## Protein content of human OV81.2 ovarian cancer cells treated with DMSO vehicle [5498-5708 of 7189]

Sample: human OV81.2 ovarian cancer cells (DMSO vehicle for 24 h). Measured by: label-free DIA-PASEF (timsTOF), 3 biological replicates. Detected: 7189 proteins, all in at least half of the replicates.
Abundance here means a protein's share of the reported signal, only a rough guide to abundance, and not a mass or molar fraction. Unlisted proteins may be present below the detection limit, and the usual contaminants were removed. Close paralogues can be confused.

rank	gene	accession	share (ppm)	detected_in
5498	NAGLU	P54802	15	3/3
5499	TBX2	Q13207	15	3/3
5500	CLU	P10909	15	3/3
5501	HOXC10	Q9NYD6	15	3/3
5502	IGFBP6	P24592	15	3/3
5503	ZC3H8	Q8N5P1	15	3/3
5504	SFT2D2	O95562	15	3/3
5505	SEMA4C	Q9C0C4	15	3/3
5506	TPP1	O14773	15	3/3
5507	DNAJB2	P25686	15	3/3
5508	ATP7A	Q04656	15	3/3
5509	SLC12A7	Q9Y666	15	3/3
5510	HLA-G	P17693	15	3/3
5511	PGS1	Q32NB8	15	3/3
5512	NR2F1	P10589	15	3/3
5513	KAT2A	Q92830	15	3/3
5514	KHNYN	O15037	15	3/3
5515	HIGD1A	Q9Y241	15	3/3
5516	REEP6	Q96HR9	15	3/3
5517	ATAD2B	Q9ULI0	15	3/3
5518	FUT8	Q9BYC5	15	3/3
5519	AGAP1	Q9UPQ3	15	3/3
5520	DCBLD1	Q8N8Z6	15	3/3
5521	TRAPPC2/TRAPPC2B	P0DI81	15	3/3
5522	TMEM245	Q9H330	15	3/3
5523	ARMH3	Q5T2E6	15	3/3
5524	TTK	P33981	15	3/3
5525	BAK1	Q16611	15	3/3
5526	MARCKSL1	P49006	15	3/3
5527	TM9SF1	O15321	15	3/3
5528	MYH11	P35749	15	3/3
5529	TADA1	Q96BN2	15	3/3
5530	CDKN1B	P46527	15	3/3
5531	ELF1	P32519	15	3/3
5532	DCAF15	Q66K64	15	3/3
5533	EAPP	Q56P03	15	3/3
5534	SLC35B1	P78383	15	3/3
5535	PPT2	Q9UMR5	15	3/3
5536	FN1	P02751	15	3/3
5537	RAB17	Q9H0T7	15	3/3
5538	FAM193A	P78312	15	3/3
5539	CTDNEP1	O95476	15	3/3
5540	DROSHA	Q9NRR4	15	3/3
5541	TYSND1	Q2T9J0	15	3/3
5542	ATAD5	Q96QE3	15	3/3
5543	PARP16	Q8N5Y8	15	3/3
5544	CAMKK1	Q8N5S9	15	3/3
5545	NKTR	P30414	15	3/3
5546	OSBPL2	Q9H1P3	15	3/3
5547	DTL	Q9NZJ0	15	3/3
5548	WDR37	Q9Y2I8	15	3/3
5549	ENDOD1	O94919	15	3/3
5550	COA6	Q5JTJ3	15	3/3
5551	EPHB4	P54760	14	3/3
5552	NRK	Q7Z2Y5	14	3/3
5553	SERGEF	Q9UGK8	14	3/3
5554	SDR39U1	Q9NRG7	14	3/3
5555	FAM118B	Q9BPY3	14	3/3
5556	KLHDC3	Q9BQ90	14	3/3
5557	TBC1D22A	Q8WUA7	14	3/3
5558	TMEM177	Q53S58	14	3/3
5559	FTL	P02792	14	3/3
5560	KANSL2	Q9H9L4	14	3/3
5561	OXNAD1	Q96HP4	14	3/3
5562	NCOA3	Q9Y6Q9	14	3/3
5563	ZHX1	Q9UKY1	14	3/3
5564	FKBPL	Q9UIM3	14	3/3
5565	CDC42EP4	Q9H3Q1	14	3/3
5566	ICE1	Q9Y2F5	14	3/3
5567	LRP1	Q07954	14	3/3
5568	KLHDC2	Q9Y2U9	14	3/3
5569	SELENOF	O60613	14	3/3
5570	SAT2	Q96F10	14	3/3
5571	ATG5	Q9H1Y0	14	3/3
5572	MYO19	Q96H55	14	3/3
5573	ZNF217	O75362	14	3/3
5574	PIKFYVE	Q9Y2I7	14	3/3
5575	PRR12	Q9ULL5	14	3/3
5576	GOLGA7	Q7Z5G4	14	3/3
5577	CLN8	Q9UBY8	14	3/3
5578	ZNF800	Q2TB10	14	3/3
5579	SLC25A16	P16260	14	3/3
5580	ERAP2	Q6P179	14	3/3
5581	CRELD2	Q6UXH1	14	3/3
5582	PTPN9	P43378	14	3/3
5583	ZNF384	Q8TF68	14	3/3
5584	PNPLA2	Q96AD5	14	3/3
5585	TATDN3	Q17R31	14	3/3
5586	IBA57	Q5T440	14	3/3
5587	MRPL36	Q9P0J6	14	3/3
5588	NAGA	P17050	14	3/3
5589	MED13	Q9UHV7	14	3/3
5590	RNASEH2B	Q5TBB1	14	3/3
5591	NUS1	Q96E22	14	3/3
5592	SLC9A1	P19634	14	3/3
5593	SKIC3	Q6PGP7	14	3/3
5594	BORCS7	Q96B45	14	3/3
5595	TUBGCP5	Q96RT8	14	3/3
5596	C19orf25	Q9UFG5	14	3/3
5597	NECAP1	Q8NC96	14	3/3
5598	RASAL2	Q9UJF2	14	3/3
5599	AP4B1	Q9Y6B7	14	3/3
5600	CCS	O14618	14	3/3
5601	HECTD3	Q5T447	14	3/3
5602	OASL	Q15646	14	3/3
5603	PTDSS2	Q9BVG9	14	3/3
5604	ZFX	P17010	14	3/3
5605	B4GALT4	O60513	14	3/3
5606	MND1	Q9BWT6	14	3/3
5607	PUSL1	Q8N0Z8	14	3/3
5608	MBD2	Q9UBB5	14	3/3
5609	SALL4	Q9UJQ4	14	3/3
5610	ZNF770	Q6IQ21	14	3/3
5611	NRG1	Q02297	14	3/3
5612	GPATCH1	Q9BRR8	14	3/3
5613	POM121	Q96HA1	14	3/3
5614	VANGL1	Q8TAA9	14	3/3
5615	GRK6	P43250	14	3/3
5616	RAD1	O60671	14	3/3
5617	SRGAP1	Q7Z6B7	14	3/3
5618	RETREG3	Q86VR2	14	3/3
5619	TRIM14	Q14142	14	3/3
5620	SNCG	O76070	14	3/3
5621	METTL18	O95568	14	3/3
5622	ZNF24	P17028	14	3/3
5623	RPS6KB2	Q9UBS0	14	3/3
5624	EXTL2	Q9UBQ6	14	3/3
5625	RELL1	Q8IUW5	14	3/3
5626	EDRF1	Q3B7T1	14	3/3
5627	OXR1	Q8N573	14	3/3
5628	ESCO2	Q56NI9	14	3/3
5629	SPAST	Q9UBP0	14	3/3
5630	L3MBTL3	Q96JM7	14	3/3
5631	RC3H2	Q9HBD1	14	3/3
5632	GMEB2	Q9UKD1	14	3/3
5633	CFAP418	Q96NL8	14	3/3
5634	SFXN5	Q8TD22	14	3/3
5635	TSEN2	Q8NCE0	14	3/3
5636	PRRC2B	Q5JSZ5	14	3/3
5637	ABL2	P42684	14	3/3
5638	CBX6	O95503	14	3/3
5639	RSBN1	Q5VWQ0	14	3/3
5640	PSD3	Q9NYI0	14	3/3
5641	SMG9	Q9H0W8	14	3/3
5642	GPAM	Q9HCL2	14	3/3
5643	YJU2B	P13994	14	3/3
5644	SLC44A1	Q8WWI5	14	3/3
5645	GPCPD1	Q9NPB8	14	3/3
5646	GTF3A	Q92664	14	3/3
5647	JAK1	P23458	14	3/3
5648	NES	P48681	14	3/3
5649	FMNL3	Q8IVF7	14	3/3
5650	RIPOR1	Q6ZS17	14	3/3
5651	CNOT7	Q9UIV1	14	3/3
5652	ZFHX3	Q15911	14	3/3
5653	DVL2	O14641	14	3/3
5654	MT-ND2	P03891	14	3/3
5655	PROM1	O43490	14	3/3
5656	MFSD10	Q14728	14	3/3
5657	INIP	Q9NRY2	14	3/3
5658	C2orf49	Q9BVC5	14	3/3
5659	FAS	P25445	14	3/3
5660	NEURL4	Q96JN8	14	3/3
5661	SFN	P31947	14	3/3
5662	ZNHIT1	O43257	14	3/3
5663	RAD51AP1	Q96B01	14	3/3
5664	IL1RAP	Q9NPH3	14	2/3
5665	TTC5	Q8N0Z6	14	3/3
5666	DMAC1	Q96GE9	14	3/3
5667	BCR	P11274	14	3/3
5668	ARHGAP11A	Q6P4F7	14	3/3
5669	FMNL1	O95466	14	3/3
5670	SAMD1	Q6SPF0	14	3/3
5671	CNTN1	Q12860	14	3/3
5672	HOOK1	Q9UJC3	14	3/3
5673	PATZ1	Q9HBE1	14	3/3
5674	ALKBH2	Q6NS38	14	3/3
5675	ZNF184	Q99676	14	3/3
5676	EPHX4	Q8IUS5	14	3/3
5677	VPS39	Q96JC1	14	3/3
5678	GUSB	P08236	14	3/3
5679	MRTFA	Q969V6	14	3/3
5680	ZKSCAN8	Q15776	14	3/3
5681	RWDD2B	P57060	14	3/3
5682	GTPBP2	Q9BX10	13	3/3
5683	RNASEH1	O60930	13	3/3
5684	GPR180	Q86V85	13	3/3
5685	SAMD8	Q96LT4	13	3/3
5686	ASAP2	O43150	13	3/3
5687	NTAN1	Q96AB6	13	3/3
5688	TNFRSF10B	O14763	13	3/3
5689	TMEM106B	Q9NUM4	13	3/3
5690	BOLA3	Q53S33	13	3/3
5691	PIK3C3	Q8NEB9	13	3/3
5692	NFX1	Q12986	13	3/3
5693	SLC25A26	Q70HW3	13	3/3
5694	EEPD1	Q7L9B9	13	3/3
5695	ITPR2	Q14571	13	3/3
5696	CYB5A	P00167	13	2/3
5697	HDDC3	Q8N4P3	13	3/3
5698	LSM10	Q969L4	13	3/3
5699	TRAPPC8	Q9Y2L5	13	3/3
5700	PAK1	Q13153	13	3/3
5701	NABP2	Q9BQ15	13	3/3
5702	PTPRA	P18433	13	3/3
5703	ZNF746	Q6NUN9	13	2/3
5704	FBXL6	Q8N531	13	3/3
5705	E4F1	Q66K89	13	3/3
5706	C19orf47	Q8N9M1	13	3/3
5707	GPATCH2	Q9NW75	13	3/3
5708	FAM210A	Q96ND0	13	3/3